## Flavobacterium johnsoniae Fjoh_1637, Quinol:cytochrome c oxidoreductase membrane protein

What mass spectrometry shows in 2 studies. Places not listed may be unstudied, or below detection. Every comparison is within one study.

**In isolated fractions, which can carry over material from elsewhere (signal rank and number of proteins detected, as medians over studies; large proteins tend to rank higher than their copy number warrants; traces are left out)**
cultured cells, outer membrane; no. 68 of 1800 (1 study)
cultured cells, membranes; no. 77 of 1800 (1 study)
cultured cells, soluble fraction; no. 340 of 2400 (1 study)